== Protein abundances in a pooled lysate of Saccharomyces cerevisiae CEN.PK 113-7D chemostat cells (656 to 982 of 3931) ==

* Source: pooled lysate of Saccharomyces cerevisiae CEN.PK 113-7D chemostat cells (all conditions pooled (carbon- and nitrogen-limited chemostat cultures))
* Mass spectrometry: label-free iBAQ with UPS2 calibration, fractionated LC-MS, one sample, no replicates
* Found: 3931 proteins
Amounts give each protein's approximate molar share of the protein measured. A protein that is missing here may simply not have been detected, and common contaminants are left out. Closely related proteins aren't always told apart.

rank,gene name,description,amount (ppm)
656,OST3,Dolichyl-diphosphooligosaccharide--protein glycosyltransferase subunit 3,99
657,CDC10,Cell division control protein 10,99
658,RIP1,"Cytochrome b-c1 complex subunit Rieske, mitochondrial",98
659,MCM5,Minichromosome maintenance protein 5,98
660,CLC1,Clathrin light chain,98
661,RKI1,Ribose-5-phosphate isomerase,98
662,SLC1,1-acyl-sn-glycerol-3-phosphate acyltransferase,98
663,PGA2,Processing of GAS1 and ALP protein 2,98
664,SRV2,Adenylyl cyclase-associated protein,98
665,CUB1,Cu(2+) suppressing and bleomycin sensitive protein 1,97
666,PRE10,Probable proteasome subunit alpha type-7,97
667,GFA1,Glutamine--fructose-6-phosphate aminotransferase [isomerizing],97
668,GUT2,"Glycerol-3-phosphate dehydrogenase, mitochondrial",97
669,AIM2,Protein AIM2,97
670,RFC3,Replication factor C subunit 3,97
671,MRT4,Ribosome assembly factor MRT4,97
672,SSP120,Protein SSP120,97
673,YSC84,Protein YSC84,96
674,PDI1,Protein disulfide-isomerase,96
675,DYS1,Deoxyhypusine synthase,96
676,ZRC1,Vacuolar zinc transporter ZRC1,96
677,KES1,Oxysterol-binding protein homolog 4,95
678,NAP1,Nucleosome assembly protein,94
679,SDH1,"Succinate dehydrogenase [ubiquinone] flavoprotein subunit, mitochondrial",94
680,NUG1,Nuclear GTP-binding protein NUG1,94
681,SFM1,Protein arginine N-methyltransferase SFM1,94
682,GCN1,eIF-2-alpha kinase activator GCN1,93
683,ADE4,Amidophosphoribosyltransferase,93
684,WRS1,"Tryptophan--tRNA ligase, cytoplasmic",92
685,PRT1,Eukaryotic translation initiation factor 3 subunit B,92
686,PRE8,Proteasome subunit alpha type-2,92
687,MRPL33,Large ribosomal subunit protein uL30m,92
688,TED1,Protein TED1,91
689,OYE3,NADPH dehydrogenase 3,91
690,UFD1,Ubiquitin fusion degradation protein 1,91
691,CYC7,Cytochrome c isoform 2,90
692,CRM1,Exportin-1,90
693,HSP150,Cell wall mannoprotein HSP150,90
694,CDC12,Cell division control protein 12,89
695,PRE2,Proteasome subunit beta type-5,89
696,SEC72,Translocation protein SEC72,89
697,SCW4,Probable family 17 glucosidase SCW4,89
698,PUB1,Nuclear and cytoplasmic polyadenylated RNA-binding protein PUB1,89
699,CKA2,Casein kinase II subunit alpha',88
700,THO1,Protein THO1,88
701,MET13,Methylenetetrahydrofolate reductase 2,88
702,ODC1,Mitochondrial 2-oxodicarboxylate carrier 1,87
703,CHC1,Clathrin heavy chain,87
704,MCK1,Protein kinase MCK1,87
705,PRE4,Proteasome subunit beta type-7,87
706,LYS2,L-2-aminoadipate reductase,87
707,NIP7,60S ribosome subunit biogenesis protein NIP7,87
708,SFB3,SED5-binding protein 3,86
709,PLB1,Lysophospholipase 1,86
710,SEC17,Alpha-soluble NSF attachment protein,86
711,YPT7,Ypt/Rab-type GTPase YPT7,86
712,YET1,Endoplasmic reticulum transmembrane protein 1,86
713,STO1,Nuclear cap-binding protein complex subunit 1,85
714,RFA1,Replication factor A protein 1,85
715,HGH1,Protein HGH1,85
716,PHO8,Repressible alkaline phosphatase,85
717,CLU1,Clustered mitochondria protein 1,85
718,NPT1,Nicotinate phosphoribosyltransferase,85
719,MAS1,Mitochondrial-processing peptidase subunit beta,85
720,SBP1,Single-stranded nucleic acid-binding protein,84
721,YBL029C-A,UPF0768 protein YBL029C-A,83
722,RNR1,Ribonucleoside-diphosphate reductase large chain 1,83
723,CCT4,T-complex protein 1 subunit delta,82
724,TRX2,Thioredoxin-2,82
725,SNF4,5'-AMP-activated protein kinase subunit gamma,82
726,CBF5,H/ACA ribonucleoprotein complex subunit CBF5,82
727,SOD2,"Superoxide dismutase [Mn], mitochondrial",81
728,ERG1,Squalene epoxidase ERG1,81
729,NUP57,Nucleoporin NUP57,81
730,SHE10,Outer spore wall assembly protein SHE10,81
731,CDC37,Hsp90 co-chaperone Cdc37,81
732,RET2,Coatomer subunit delta,80
733,RPT5,26S proteasome regulatory subunit 6A,80
734,BI2,Cytochrome b mRNA maturase bI2,80
735,SNZ1,Pyridoxal 5'-phosphate synthase subunit SNZ1,79
736,EHT1,Medium-chain fatty acid ethyl ester synthase/esterase 2,79
737,CCT6,T-complex protein 1 subunit zeta,79
738,FPR4,FK506-binding protein 4,79
739,PRS1,Ribose-phosphate pyrophosphokinase 1,79
740,PUN1,Protein PUN1,79
741,PHS1,Very-long-chain (3R)-3-hydroxyacyl-CoA dehydratase PHS1,78
742,AAP1,Alanine/arginine aminopeptidase,78
743,EMC2,ER membrane protein complex subunit 2,78
744,ERG25,C-4 methylsterol oxidase ERG25,78
745,YDL124W,NADPH-dependent alpha-keto amide reductase,78
746,ELO1,Fatty acid elongase 1,78
747,SUP35,Eukaryotic peptide chain release factor GTP-binding subunit,78
748,DOA1,Protein DOA1,78
749,TPS1,"Alpha,alpha-trehalose-phosphate synthase [UDP-forming] 56 kDa subunit",77
750,NCP1,NADPH--cytochrome P450 reductase,77
751,TSC13,Very-long-chain enoyl-CoA reductase,77
752,GGA2,ADP-ribosylation factor-binding protein GGA2,77
753,SEC27,Coatomer subunit beta',77
754,VMA16,V-type proton ATPase subunit c'',77
755,GET4,Golgi to ER traffic protein 4,76
756,NCL1,Multisite-specific tRNA:(cytosine-C(5))-methyltransferase,76
757,MRPL1,Large ribosomal subunit protein uL1m,76
758,URA3,Orotidine 5'-phosphate decarboxylase,76
759,PHO85,Cyclin-dependent protein kinase PHO85,76
760,MRPL38,Large ribosomal subunit protein uL14m,76
761,ZPR1,Zinc finger chaperone ZPR1,76
762,ADE8,Phosphoribosylglycinamide formyltransferase,75
763,EXG1,"Glucan 1,3-beta-glucosidase I/II",75
764,TOM70,Mitochondrial import receptor subunit TOM70,75
765,RPN11,Ubiquitin carboxyl-terminal hydrolase RPN11,75
766,TRP2,Anthranilate synthase component 1,75
767,RPN1,26S proteasome regulatory subunit RPN1,75
768,SVP26,Protein SVP26,74
769,COX20,"Cytochrome c oxidase assembly protein COX20, mitochondrial",74
770,NOP2,25S rRNA (cytosine(2870)-C(5))-methyltransferase,73
771,MPD2,Protein disulfide isomerase MPD2,73
772,NOG1,Nucleolar GTP-binding protein 1,73
773,MAE1,"NAD-dependent malic enzyme, mitochondrial",73
774,COX15,Heme A synthase COX15,73
775,MIS1,"C-1-tetrahydrofolate synthase, mitochondrial",72
776,YBR096W,Probable thioesterase YBR096W,72
777,CCP1,"Cytochrome c peroxidase, mitochondrial",72
778,TRX1,Thioredoxin-1,71
779,YHR020W,Putative proline--tRNA ligase YHR020W,71
780,LOC1,60S ribosomal subunit assembly/export protein LOC1,71
781,ARO2,Chorismate synthase ARO2,70
782,YAR1,Ankyrin repeat-containing protein YAR1,70
783,YNL247W,Cysteine--tRNA ligase,70
784,HHO1,Histone H1,70
785,RPN8,26S proteasome regulatory subunit RPN8,70
786,PSG1,PMA1 stabilization in the Golgi protein 1,69
787,MNP1,Large ribosomal subunit protein bL12m,69
788,RVB1,RuvB-like protein 1,69
789,SPT16,FACT complex subunit SPT16,69
790,PRO2,Gamma-glutamyl phosphate reductase,69
791,FOX2,Peroxisomal hydratase-dehydrogenase-epimerase,69
792,DHH1,ATP-dependent RNA helicase DHH1,69
793,SHB17,"Sedoheptulose 1,7-bisphosphatase",69
794,MKT1,Post-transcriptional regulator MKT1,68
795,DIP5,Dicarboxylic amino acid permease,68
796,YKT6,Synaptobrevin homolog YKT6,68
797,LSB5,LAS seventeen-binding protein 5,68
798,YPR1,Aldehyde reductase YPR1,68
799,RPC10,"DNA-directed RNA polymerases I, II, and III subunit RPABC4",67
800,SMF3,Iron transporter SMF3,67
801,MDM35,Mitochondrial distribution and morphology protein 35,67
802,CCS1,Superoxide dismutase 1 copper chaperone,67
803,BCY1,cAMP-dependent protein kinase regulatory subunit,67
804,HIS3,Imidazoleglycerol-phosphate dehydratase,67
805,TOA2,Transcription initiation factor IIA subunit 2,67
806,EFM5,Protein-lysine N-methyltransferase EFM5,66
807,GPD2,"Glycerol-3-phosphate dehydrogenase [NAD(+)] 2, mitochondrial",66
808,MRPL22,Large ribosomal subunit protein uL22m,66
809,BCD1,Box C/D snoRNA protein 1,66
810,GCN3,Translation initiation factor eIF2B subunit alpha,66
811,MNN9,Mannan polymerase complexes subunit MNN9,65
812,YBL036C,Pyridoxal phosphate homeostasis protein,65
813,VTC4,Vacuolar transporter chaperone complex subunit 4,65
814,SDH7,"Succinate dehydrogenase assembly factor 3, mitochondrial",65
815,APE3,Aminopeptidase Y,64
816,DLD1,"D-lactate dehydrogenase [cytochrome] 1, mitochondrial",64
817,SEC31,Protein transport protein SEC31,64
818,END3,Actin cytoskeleton-regulatory complex protein END3,64
819,GTT1,Glutathione S-transferase 1,64
820,DTD1,D-aminoacyl-tRNA deacylase,64
821,SRP14,Signal recognition particle subunit SRP14,64
822,SEC26,Coatomer subunit beta,64
823,VPS74,Vacuolar protein sorting-associated protein 74,64
824,RRP5,rRNA biogenesis protein RRP5,63
825,AIM45,"Probable electron transfer flavoprotein subunit alpha, mitochondrial",63
826,HFD1,Fatty aldehyde dehydrogenase HFD1,63
827,MRPS16,Small ribosomal subunit protein bS16m,63
828,GPH1,Glycogen phosphorylase,63
829,ENT3,Epsin-3,63
830,SUR7,Protein SUR7,63
831,NDI1,"Rotenone-insensitive NADH-ubiquinone oxidoreductase, mitochondrial",62
832,HMG1,3-hydroxy-3-methylglutaryl-coenzyme A reductase 1,62
833,FRS1,Phenylalanine--tRNA ligase beta subunit,62
834,ARC35,Actin-related protein 2/3 complex subunit 2,62
835,YJL055W,LOG family protein YJL055W,62
836,SRO9,RNA-binding protein SRO9,61
837,MAS2,Mitochondrial-processing peptidase subunit alpha,61
838,DUT1,Deoxyuridine 5'-triphosphate nucleotidohydrolase,61
839,AIM29,Altered inheritance rate of mitochondria protein 29,61
840,ADE16,Bifunctional purine biosynthesis protein ADE16,61
841,CMC2,COX assembly mitochondrial protein 2,61
842,FMP42,Protein FMP42,61
843,STE2,Pheromone alpha factor receptor,60
844,CYT1,"Cytochrome c1, heme protein, mitochondrial",60
845,HIS7,Imidazole glycerol phosphate synthase hisHF,60
846,NOP10,H/ACA ribonucleoprotein complex subunit NOP10,60
847,CCC1,Protein CCC1,60
848,ARC1,tRNA-aminoacylation cofactor ARC1,59
849,MCR1,NADH-cytochrome b5 reductase 2,59
850,MRPS17,Small ribosomal subunit protein uS17m,59
851,FSF1,Sideroflexin FSF1,59
852,PAM18,Mitochondrial import inner membrane translocase subunit TIM14,59
853,SRP54,Signal recognition particle subunit SRP54,59
854,RFC2,Replication factor C subunit 2,58
855,GOS1,Golgi SNAP receptor complex member 1,58
856,RSM23,Small ribosomal subunit protein mS29,58
857,RHO3,GTP-binding protein RHO3,58
858,PBP4,Protein PBP4,57
859,CAR1,Arginase,57
860,NPL3,Serine/arginine (SR)-type shuttling mRNA binding protein NPL3,57
861,CKI1,Choline kinase,57
862,URA8,CTP synthase 2,57
863,CIR2,"Probable electron transfer flavoprotein-ubiquinone oxidoreductase, mitochondrial",57
864,FPR3,Peptidyl-prolyl cis-trans isomerase,57
865,ECM19,Protein ECM19,57
866,UBP6,Ubiquitin carboxyl-terminal hydrolase 6,57
867,YJL045W,"Succinate dehydrogenase [ubiquinone] flavoprotein subunit 2, mitochondrial",57
868,SFT2,Protein transport protein SFT2,56
869,TRP4,Anthranilate phosphoribosyltransferase,56
870,HNT1,Adenosine 5'-monophosphoramidase HNT1,56
871,CDC42,Cell division control protein 42,56
872,SXM1,Importin beta SMX1,56
873,GET1,Golgi to ER traffic protein 1,56
874,SEC13,Protein transport protein SEC13,56
875,CAJ1,Protein CAJ1,56
876,DSK2,Ubiquitin domain-containing protein DSK2,55
877,MIC27,MICOS complex subunit MIC27,55
878,RSM7,Small ribosomal subunit protein uS7m,55
879,MSS51,"Protein MSS51, mitochondrial",55
880,PRC1,Carboxypeptidase Y,55
881,BET3,Trafficking protein particle complex subunit BET3,55
882,MAP1,Methionine aminopeptidase 1,55
883,ATP11,"Protein ATP11, mitochondrial",55
884,FIS1,Mitochondrial fission 1 protein,55
885,YLH47,"LETM1 domain-containing protein YLH47, mitochondrial",55
886,HAM1,Inosine triphosphate pyrophosphatase,55
887,VCX1,Vacuolar calcium ion transporter,55
888,CIC1,Proteasome-interacting protein CIC1,55
889,ARC40,Actin-related protein 2/3 complex subunit 1,54
890,SEY1,Protein SEY1,54
891,APN1,Apurinic-apyrimidinic endonuclease 1,54
892,TRM112,Multifunctional methyltransferase subunit TRM112,54
893,RBD2,Rhomboid-type serine protease 2,54
894,DCP2,m7GpppN-mRNA hydrolase,54
895,RPO21,DNA-directed RNA polymerase II subunit RPB1,54
896,RPA190,DNA-directed RNA polymerase I subunit RPA190,54
897,ECM10,"Heat shock protein SSC3, mitochondrial",54
898,PWP1,Periodic tryptophan protein 1,54
899,SEC18,Vesicular-fusion protein SEC18,54
900,DPP1,Diacylglycerol pyrophosphate phosphatase 1,53
901,RPO26,"DNA-directed RNA polymerases I, II, and III subunit RPABC2",53
902,LHP1,La protein homolog,53
903,ERP2,Protein ERP2,53
904,GSH2,Glutathione synthetase GSH2,53
905,PHO86,Inorganic phosphate transporter PHO86,53
906,MUP1,High-affinity methionine permease,53
907,YME2,Mitochondrial escape protein 2,52
908,LSC1,"Succinate--CoA ligase [ADP-forming] subunit alpha, mitochondrial",52
909,RRP12,Ribosomal RNA-processing protein 12,52
910,CAF40,Protein CAF40,52
911,SER2,Phosphoserine phosphatase,52
912,RPC82,DNA-directed RNA polymerase III subunit RPC3,52
913,MRPL8,Large ribosomal subunit protein bL17m,52
914,COG7,Conserved oligomeric Golgi complex subunit 7,51
915,TUF1,"Elongation factor Tu, mitochondrial",51
916,TIF3,Eukaryotic translation initiation factor 4B,51
917,IMG1,Large ribosomal subunit protein bL19m,51
918,NFS1,"Cysteine desulfurase, mitochondrial",51
919,ACS1,Acetyl-coenzyme A synthetase 1,51
920,YPD1,Phosphorelay intermediate protein YPD1,50
921,CAN1,Arginine permease CAN1,50
922,MDH1,"Malate dehydrogenase, mitochondrial",50
923,PIM1,"Lon protease homolog, mitochondrial",50
924,ERG27,3-keto-steroid reductase ERG27,50
925,MRH1,Protein MRH1,50
926,RPE1,Ribulose-phosphate 3-epimerase,49
927,SBH2,Protein transport protein SBH2,49
928,RIB3,"3,4-dihydroxy-2-butanone 4-phosphate synthase",49
929,ADO1,Adenosine kinase,49
930,SHR3,Secretory component protein SHR3,49
931,EHD3,Small ribosomal subunit protein mS47,49
932,ALG9,"Alpha-1,2-mannosyltransferase ALG9",49
933,DPH5,Diphthine methyl ester synthase,49
934,MEU1,S-methyl-5'-thioadenosine phosphorylase,49
935,DIC1,Mitochondrial dicarboxylate transporter,49
936,NUP2,Nucleoporin NUP2,48
937,EMA19,Efficient mitochondria targeting-associated protein 19,48
938,COA1,Cytochrome c oxidase assembly factor 1,48
939,PER33,Pore and endoplasmic reticulum protein of 33 kDa,48
940,ATP12,"Protein ATP12, mitochondrial",48
941,MRPS8,Small ribosomal subunit protein uS8m,48
942,RRP1,Ribosomal RNA-processing protein 1,47
943,IRC24,Benzil reductase ((S)-benzoin forming) IRC24,47
944,MDM38,Mitochondrial distribution and morphology protein 38,47
945,RSM19,Small ribosomal subunit protein uS19m,47
946,GPA2,Guanine nucleotide-binding protein alpha-2 subunit,47
947,PDR16,Phosphatidylinositol transfer protein PDR16,47
948,ARP9,Actin-like protein ARP9,47
949,TMA20,Translation machinery-associated protein 20,47
950,ERG12,Mevalonate kinase,46
951,MRI1,Methylthioribose-1-phosphate isomerase,46
952,YCH1,CDC25-like phosphatase YCH1,46
953,SDS22,Protein phosphatase 1 regulatory subunit SDS22,46
954,DID4,DOA4-independent degradation protein 4,46
955,SBA1,Co-chaperone protein SBA1,46
956,ERP1,Protein ERP1,46
957,ARO9,Aromatic amino acid aminotransferase 2,46
958,PHO88,SRP-independent targeting protein 3,46
959,POX1,Acyl-coenzyme A oxidase,46
960,ARD1,N-terminal acetyltransferase A complex catalytic subunit ARD1,46
961,CSE1,Importin alpha re-exporter,46
962,SWP1,Dolichyl-diphosphooligosaccharide--protein glycosyltransferase subunit SWP1,45
963,NIF3,NGG1-interacting factor 3,45
964,PSE1,Importin subunit beta-3,45
965,GIM5,Prefoldin subunit 5,45
966,YJL213W,Uncharacterized protein YJL213W,45
967,YOR131C,Uncharacterized hydrolase YOR131C,45
968,TBF1,Protein TBF1,45
969,RPB8,"DNA-directed RNA polymerases I, II, and III subunit RPABC3",45
970,ERG5,C-22 sterol desaturase ERG5,45
971,IFA38,Very-long-chain 3-oxoacyl-CoA reductase,45
972,ATG27,Autophagy-related protein 27,45
973,RVB2,RuvB-like protein 2,45
974,URE2,Transcriptional regulator URE2,45
975,YMR027W,Damage-control phosphatase YMR027W,44
976,MSP1,Outer mitochondrial transmembrane helix translocase,44
977,TOH1,"Probable circularly permuted 1,3-beta-glucanase YJL171C",44
978,ERV1,Mitochondrial FAD-linked sulfhydryl oxidase ERV1,44
979,MRPL4,Large ribosomal subunit protein uL29m,44
980,ATP15,"ATP synthase subunit epsilon, mitochondrial",44
981,STM1,Suppressor protein STM1,44
982,SNU71,U1 small nuclear ribonucleoprotein component SNU71,44